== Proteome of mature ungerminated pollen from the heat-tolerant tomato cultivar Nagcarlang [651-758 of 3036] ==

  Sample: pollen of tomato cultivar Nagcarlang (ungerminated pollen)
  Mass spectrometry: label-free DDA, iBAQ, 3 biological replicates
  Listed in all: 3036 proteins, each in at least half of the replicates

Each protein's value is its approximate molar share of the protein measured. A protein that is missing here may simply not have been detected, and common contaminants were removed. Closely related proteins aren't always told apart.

  MA16_Dca007523 – Solyc07g017900.3.1 Glucose-6-phosphate 1-epimerase (AHRD V3.3 *** A0A2I0WBC4_9ASPA) from Dendrobium catenatum: 210 ppm
  T459_17974 – Solyc06g073270.4.1 Golgi apparatus membrane protein TVP23 (AHRD V3.3 *** A0A2G2ZD48_CAPAN) from Capsicum annuum: 200 ppm
  A0A2H5RZM1 – Solyc12g098150.2.1 Voltage-dependent potassium channel, beta subunit (AHRD V3.3 *** A0A2H5RZM1_RHIID) from Rhizophagus irregularis: 200 ppm
  T459_32098 – Solyc01g111150.2.1 Translocon-associated protein subunit alpha (AHRD V3.3 *** A0A1U8F1N5_CAPAN) from Capsicum annuum: 200 ppm
  K4B1W6 – Solyc01g103910.1.1 Phospholipase D (AHRD V3.3 *** K4B1W6_SOLLC): 200 ppm
  T459_34120 – Solyc01g099860.3.1 Serine/threonine-protein phosphatase (AHRD V3.3 *** A0A1U8DUK9_CAPAN) from Capsicum annuum: 200 ppm
  Q8LBA4 – Solyc12g014050.2.1 Zinc-binding dehydrogenase, putative (AHRD V3.3 *** Q8LBA4_ARATH) from Arabidopsis thaliana: 200 ppm
  B6TBG8 – Solyc01g111710.5.1 26S proteasome non-ATPase regulatory subunit 3 (AHRD V3.11 *** tr from Zea mays: 200 ppm
  Solyc02g062870.3.1Polyolmonosaccharidetr – Solyc02g062870.3.1 Polyol monosaccharide transporter 7: 200 ppm
  H6VUT0 – Solyc07g062570.3.1 Ubiquitin-conjugating enzyme (AHRD V3.3 *** H6VUT0_9FABA) from Ammopiptanthus mongolicus: 200 ppm
  Solyc03g025910.3.1transmembraneprotein(A – Solyc03g025910.3.1 transmembrane protein (AHRD V3.3 *** AT4G00585.1): 200 ppm
  CQW23_05449 – Solyc02g089070.3.1 Eukaryotic translation initiation factor 3 subunit M (AHRD V3.3 *** A0A2G2XHI4_CAPBA) from Capsicum baccatum: 200 ppm
  A0A2G3DEI1 – Solyc01g034020.3.1 Serine/threonine-protein phosphatase (AHRD V3.3 *** A0A2G3DEI1_CAPCH): 200 ppm
  CTI12_AA087610 – Solyc01g080530.3.1 2-oxoglutarate (2OG) and Fe(II)-dependent oxygenase superfamily protein (AHRD V3.3 *** A0A2U1Q140_ARTAN) from Artemisia annua: 200 ppm
  sir – Solyc11g065620.2.1 Sulfite reductase (AHRD V3.3 *** H6WYS2_SOLLC) from Solanum lycopersicum: 200 ppm
  KFL_005480060 – Solyc01g059830.3.1 Enoyl-CoA hydratase (AHRD V3.3 *** A0A1Y1IHV1_KLENI) from Klebsormidium nitens: 200 ppm
  A0A072VPJ1 – Solyc11g019920.2.1 Protein disulfide isomerase-like protein, putative (AHRD V3.3 *** A0A072VPJ1_MEDTR) from Medicago truncatula: 200 ppm
  A0A2G3CGY3 – Solyc05g046330.5.1 Dolichyl-diphosphooligosaccharide--protein glycosyltransferase subunit 2 (AHRD V3.11 *** tr: 200 ppm
  CQW23_22517 – Solyc09g082970.3.1 Pyruvate kinase (AHRD V3.3 *** A0A2G2W137_CAPBA) from Capsicum baccatum: 200 ppm
  LOC100826136 – Solyc12g009120.2.1 Ring box protein (AHRD V3.3 *** C3SA59_BRADI) from Brachypodium distachyon: 200 ppm
  MA16_Dca001439 – Solyc02g069750.3.1 Choline/ethanolamine kinase (AHRD V3.3 *** A0A2I0WMF4_9ASPA) from Dendrobium catenatum: 200 ppm
  BVC80_9099g129 – Solyc09g090590.4.1 Caleosin (AHRD V3.3 *** A0A200PVT7_9MAGN) from Macleaya cordata: 200 ppm
  BVC80_1499g18 – Solyc06g066100.3.1 DNA/RNA-binding protein Alba-like (AHRD V3.3 *** A0A200QVB2_9MAGN) from Macleaya cordata: 200 ppm
  T459_35114 – Solyc03g098795.1.1 Proteinase inhibitor type-2 (AHRD V3.3 *** A0A2G2XU31_CAPAN) from Capsicum annuum: 200 ppm
  CTI12_AA312380 – Solyc01g103130.2.1 Dynamin (AHRD V3.3 *** A0A2U1N3P9_ARTAN) from Artemisia annua: 200 ppm
  LOC108990265 – Solyc02g070790.3.1 3-oxoacyl-[acyl-carrier-protein] synthase (AHRD V3.3 *** A0A2I4EJY8_9ROSI) from Juglans regia: 190 ppm
  Solyc10g007350.4.1Multiproteinbridgingfa – Solyc10g007350.4.1 Multiprotein bridging factor.1: 190 ppm
  LOC108997259 – Solyc04g047720.4.1 ER membrane protein complex subunit 10 (AHRD V3.3 *** A0A2I4FBG3_9ROSI) from Juglans regia: 190 ppm
  SPS2 – Solyc09g092130.3.1 Sucrose phosphate synthase (AHRD V3.3 *** A0A0B5L7E2_LILDA) from Lilium davidii: 190 ppm
  A0A2G2WNX4 – Solyc06g082780.5.1 Calcium uniporter protein 5, mitochondrial (AHRD V3.11 *** tr from Capsicum baccatum: 190 ppm
  CYSKP – Solyc08g014340.3.1 Cysteine synthase (AHRD V3.3 *** S6A7M4_NICAT) from Nicotiana attenuata: 190 ppm
  CEY00_Acc11334 – Solyc06g073280.3.1 LL-diaminopimelate aminotransferase (AHRD V3.3 *** A0A2R6R247_ACTCH) from Actinidia chinensis: 190 ppm
  Solyc11g069000.2.1T-complexprotein.1 – Solyc11g069000.2.1 T-complex protein.1: 190 ppm
  T459_30547 – Solyc12g044900.3.1 Protein ROOT HAIR DEFECTIVE 3 homolog (AHRD V3.3 *** A0A2G2Y8R1_CAPAN) from Capsicum annuum: 190 ppm
  A0A1S3YLC5 – Solyc10g007290.4.1 phosphoenolpyruvate carboxylase (AHRD V3.3 *** A0A1S3YLC5_TOBAC): 190 ppm
  Solyc01g094930.3.1CAAXprenylprotease.1 – Solyc01g094930.3.1 CAAX prenyl protease.1: 190 ppm
  CTI12_AA421540 – Solyc11g017070.2.1 Eukaryotic translation initiation factor 3 subunit I (AHRD V3.3 *** A0A2U1LM52_ARTAN) from Artemisia annua: 190 ppm
  A0A2G3AYJ3 – Solyc01g005250.5.1 Aspartate-semialdehyde dehydrogenase (AHRD V3.11 *** tr: 190 ppm
  L195_g047140 – Solyc06g063060.3.1 Dormancy/auxin associated protein (AHRD V3.3 *-* A0A2K3JP12_TRIPR) from Trifolium pratense: 190 ppm
  A0A2G3CWH4 – Solyc03g025610.3.1 Tripeptidyl-peptidase 2 (AHRD V3.3 *-* A0A2G3CWH4_CAPCH): 190 ppm
  Solyc02g023970.3.1Obg-likeATPase.1 – Solyc02g023970.3.1 Obg-like ATPase.1: 190 ppm
  LOC109019055 – Solyc01g095410.3.1 eukaryotic translation initiation factor 1A-like (AHRD V3.3 *** A0A2I4HKY5_9ROSI) from Juglans regia: 190 ppm
  CTI12_AA026840 – Solyc02g093640.3.1 Very-long-chain 3-oxoacyl-CoA reductase (AHRD V3.3 *** A0A2U1QI70_ARTAN) from Artemisia annua: 190 ppm
  CQW23_29524 – Solyc12g099440.3.1 Glyoxysomal fatty acid beta-oxidation multifunctional protein MFP-a (AHRD V3.3 *** A0A2G2VJQ0_CAPBA) from Capsicum baccatum: 190 ppm
  T459_33002 – Solyc01g099350.3.1 Acyl-CoA-binding domain-containing protein 4 (AHRD V3.3 *** A0A2G2Y0B8_CAPAN) from Capsicum annuum: 190 ppm
  CQW23_08511 – Solyc11g039830.2.1 Glycine--tRNA ligase (AHRD V3.3 *** A0A2G2X9C7_CAPBA) from Capsicum baccatum: 190 ppm
  Solyc04g011350.3.12-oxoglutaratedehydrog – Solyc04g011350.3.1 2-oxoglutarate dehydrogenase, .1: 190 ppm
  Solyc02g080180.1.1Oligosaccharyltransfer – Solyc02g080180.1.1 Oligosaccharyltransferase complex/magnesium transporter family protein (AHRD V3.3 *** AT1G61790.2): 180 ppm
  CQW23_06804 – Solyc12g009890.3.1 V-type proton ATPase subunit H (AHRD V3.3 *** A0A2G2X4D2_CAPBA) from Capsicum baccatum: 180 ppm
  A0A2G3CCB5 – Solyc06g083190.4.1 Peptidylprolyl isomerase (AHRD V3.3 *** A0A2G3CCB5_CAPCH): 180 ppm
  Solyc08g078000.3.1Vesicle-associatedprot – Solyc08g078000.3.1 Vesicle-associated protein 2.1: 180 ppm
  BVC80_9095g150 – Solyc08g076920.3.1 Arf GTPase activating protein (AHRD V3.3 *** A0A200PXM2_9MAGN) from Macleaya cordata: 180 ppm
  CQW23_19240 – Solyc08g016510.3.1 Proteasome subunit alpha type (AHRD V3.3 *** A0A2G2W582_CAPBA) from Capsicum baccatum: 180 ppm
  A0A2G3AV54 – Solyc11g008380.3.1 Glycerol-3-phosphate dehydrogenase (AHRD V3.3 *** A0A2G3AV54_CAPCH): 180 ppm
  A0A2I4G748 – Solyc11g065490.2.1 protein RETICULATA-RELATED 4, chloroplastic-like (AHRD V3.3 *** A0A2I4G748_9ROSI) from Juglans regia: 180 ppm
  RSOL_381390 – Solyc06g068320.3.1 Proline-tRNA ligase (AHRD V3.3 *** X8JBM9_9HOMO) from Rhizoctonia solani: 180 ppm
  T459_22552 – Solyc09g008410.3.1 Peptidyl-prolyl cis-trans isomerase (AHRD V3.3 *** A0A1U8E6E6_CAPAN) from Capsicum annuum: 180 ppm
  T459_03147 – Solyc01g088370.3.1 Eukaryotic translation initiation factor 3 subunit B (AHRD V3.3 *** A0A1U8E9Z5_CAPAN) from Capsicum annuum: 180 ppm
  Solyc03g098790.3.1cathepsinDinhibitorpro – Solyc03g098790.3.1 cathepsin D inhibitor protein: 180 ppm
  CQW23_04967 – Solyc02g083710.3.1 26S proteasome non-ATPase regulatory subunit 4-like protein (AHRD V3.3 *** A0A2G2XGK6_CAPBA) from Capsicum baccatum: 180 ppm
  Solyc00g500065.1.1Acetyl-coenzymeAcarbox – Solyc00g500065.1.1 Acetyl-coenzyme A carboxylase carboxyl transferase subunit beta, chloroplastic (AHRD V3.3 *** ACCD_SOLLC): 180 ppm
  CQW23_11962 – Solyc03g114500.4.1 Enolase (AHRD V3.3 *** A0A2G2WR88_CAPBA) from Capsicum baccatum: 180 ppm
  CYS6 – Solyc01g009020.5.1 Cysteine proteinase inhibitor (AHRD V3.11 *** tr from Nicotiana tabacum: 180 ppm
  CTI12_AA066610 – Solyc08g081740.3.1 P-loop containing nucleoside triphosphate hydrolases superfamily protein (AHRD V3.3 *** A0A2U1Q760_ARTAN) from Artemisia annua: 180 ppm
  A0A2G3CN64 – Solyc04g072043.1.1 Polyadenylate-binding protein (AHRD V3.3 *** A0A2G3CN64_CAPCH): 180 ppm
  Solyc05g054640.4.12-oxoglutaratedehydrog – Solyc05g054640.4.1 2-oxoglutarate dehydrogenase, .1: 180 ppm
  BVC80_8997g16 – Solyc12g005330.2.1 Ribosomal protein L2 (AHRD V3.3 *** A0A200QMJ3_9MAGN) from Macleaya cordata: 170 ppm
  T459_30025 – Solyc11g005220.2.1 AP complex subunit sigma (AHRD V3.3 *** A0A2G2Y783_CAPAN) from Capsicum annuum: 170 ppm
  Solyc12g036790.2.1NADHdehydrogenase[ubiq – Solyc12g036790.2.1 NADH dehydrogenase [ubiquinone].1: 170 ppm
  CTI12_AA102740 – Solyc01g112160.4.1 Phosphoglycerate mutase family protein (AHRD V3.3 *** A0A2U1PWX4_ARTAN) from Artemisia annua: 170 ppm
  BVC80_1611g38 – Solyc06g007610.3.1 Glyoxalase-like domain (AHRD V3.11 *** tr from Macleaya cordata: 170 ppm
  RD2 – Solyc01g109710.3.1 Adenine nucleotide alpha hydrolases-like superfamily protein (AHRD V3.3 *** Q9SIJ8_ARATH) from Arabidopsis thaliana: 170 ppm
  A0A1S6YG40 – Solyc05g055310.3.1 Heavy metal transport protein (AHRD V3.3 *-* A0A1S6YG40_PHAEQ) from Phalaenopsis equestris: 170 ppm
  DL1 – Solyc01g095970.3.1 Dynamin-like protein (AHRD V3.3 *** F4K015_ARATH) from Arabidopsis thaliana: 170 ppm
  A0A2G3AXE7 – Solyc12g049420.2.1 25.3 kDa vesicle transport protein (AHRD V3.3 *** A0A2G3AXE7_CAPCH): 170 ppm
  Solyc05g048760.3.1phosphomannomutase – Solyc05g048760.3.1 phosphomannomutase: 170 ppm
  LOC100280624 – Solyc12g005080.2.1 Dihydrolipoyllysine-residue succinyltransferase component of 2-oxoglutarate dehydrogenase complex (AHRD V3.3 *** B6TFG5_MAIZE) from Zea mays: 170 ppm
  A0A200PQG5 – Solyc08g066820.3.1 Choline/Ethanolamine kinase (AHRD V3.3 *** A0A200PQG5_9MAGN),Pfam:PF01633 from Macleaya cordata: 170 ppm
  T459_32629 – Solyc03g098600.3.1 Dolichyl-diphosphooligosaccharide--protein glycosyltransferase subunit STT3 (AHRD V3.3 *** A0A2G2Y1B2_CAPAN) from Capsicum annuum: 170 ppm
  T459_17546 – Solyc06g068470.3.1 Phosphatidyl-N-methylethanolamine N-methyltransferase (AHRD V3.3 *** A0A2G2ZC28_CAPAN) from Capsicum annuum: 170 ppm
  GLOIN_2v1743370 – Solyc01g099890.3.1 Translation machinery-associated protein 20 (AHRD V3.3 *** U9U144_RHIID) from Rhizophagus irregularis: 170 ppm
  Solyc10g085920.3.1UDP-glucuronicaciddeca – Solyc10g085920.3.1 UDP-glucuronic acid decarboxylase.1: 170 ppm
  T459_27143 – Solyc05g012270.3.1 Argininosuccinate synthase (AHRD V3.3 *** A0A1U8EP46_CAPAN) from Capsicum annuum: 170 ppm
  At3g07030 – Solyc09g091590.3.1 Alba DNA/RNA-binding protein (AHRD V3.3 *-* A0A1I9LSC0_ARATH) from Arabidopsis thaliana: 170 ppm
  T459_00264 – Solyc08g081250.4.1 Aminopeptidase N (AHRD V3.3 *** A0A2G3ADQ3_CAPAN) from Capsicum annuum: 170 ppm
  K4DA01 – Solyc11g068430.3.1 Ferredoxin (AHRD V3.3 *** K4DA01_SOLLC): 170 ppm
  Solyc00g094530.1.1NADH-ubiquinoneoxidore – Solyc00g094530.1.1 NADH-ubiquinone oxidoreductase chain.1: 170 ppm
  Solyc01g007910.3.1succinyl-CoAligasealph – Solyc01g007910.3.1 succinyl-CoA ligase alpha.1: 170 ppm
  A0A2U1KRH4 – Solyc07g053690.3.1 Nucleic acid-binding, OB-fold (AHRD V3.3 *** A0A2U1KRH4_ARTAN) from Artemisia annua: 170 ppm
  CTI12_AA143050 – Solyc01g099100.4.1 Long-chain acyl-CoA synthetase 6 (AHRD V3.3 *** A0A2U1MVC5_ARTAN) from Artemisia annua: 170 ppm
  A0A1U8EZG2 – Solyc12g042900.2.1 Cytochrome c oxidase subunit 5b-1, mitochondrial (AHRD V3.3 *** A0A1U8EZG2_CAPAN) from Capsicum annuum: 170 ppm
  T459_32411 – Solyc01g103930.3.1 Transmembrane 9 superfamily member (AHRD V3.3 *** A0A2G2Y1V0_CAPAN) from Capsicum annuum: 160 ppm
  Solyc08g048250.4.1Peroxisomal(S)-2-hydro – Solyc08g048250.4.1 Peroxisomal (S)-2-hydroxy-acid oxidase GL.1: 160 ppm
  Solyc10g080710.2.1asparaginyl-tRNAsynthe – Solyc10g080710.2.1 asparaginyl-tRNA synthetase: 160 ppm
  At3g56080 – Solyc06g051000.2.1 S-adenosyl-L-methionine-dependent methyltransferases superfamily protein (AHRD V3.3 *** A0A1I9LPV2_ARATH) from Arabidopsis thaliana: 160 ppm
  CQW23_14058 – Solyc06g050980.3.1 Ferritin (AHRD V3.3 *** A0A2G2WIC5_CAPBA) from Capsicum baccatum: 160 ppm
  At3g60450 – Solyc05g050800.3.1 Phosphoglycerate mutase family protein (AHRD V3.3 *** A0A1I9LN21_ARATH) from Arabidopsis thaliana: 160 ppm
  TCM_004834 – Solyc06g009530.3.1 Carbohydrate-binding-like fold (AHRD V3.3 *** A0A061DSB9_THECC) from Theobroma cacao: 160 ppm
  T459_17279 – Solyc06g063140.4.1 26S protease regulatory subunit 7 (AHRD V3.3 *** A0A1U8FAJ3_CAPAN) from Capsicum annuum: 160 ppm
  Solyc09g090580.3.1translationinitiationf – Solyc09g090580.3.1 translation initiation factor iso4E: 160 ppm
  BVC80_8969g13 – Solyc08g007220.4.1 Hyaluronan/mRNA-binding protein (AHRD V3.11 *** tr from Macleaya cordata: 160 ppm
  T459_13287 – Solyc04g080590.4.1 Proteasome subunit alpha type (AHRD V3.3 *** A0A2G2ZSB0_CAPAN) from Capsicum annuum: 160 ppm
  CTI12_AA499550 – Solyc03g120010.4.1 Transducin/WD40 repeat-like superfamily protein (AHRD V3.3 *** A0A2U1LER1_ARTAN) from Artemisia annua: 160 ppm
  CTI12_AA066230 – Solyc02g024020.3.1 Calcium-dependent ARF-type GTPase activating protein family (AHRD V3.3 *** A0A2U1Q799_ARTAN) from Artemisia annua: 160 ppm
  CTI12_AA267930 – Solyc06g084210.3.1 Sec24-like transport protein (AHRD V3.3 *** A0A2U1NGT5_ARTAN) from Artemisia annua: 160 ppm
  Solyc06g007180.3.1asparaginesynthetase1 – Solyc06g007180.3.1 asparagine synthetase 1: 160 ppm
  CTI12_AA264270 – Solyc06g008530.4.1 Myosin family protein (AHRD V3.11 *** tr from Artemisia annua: 160 ppm
  T459_29444 – Solyc11g008280.3.1 Carboxypeptidase (AHRD V3.3 *** A0A1U8EV97_CAPAN) from Capsicum annuum: 160 ppm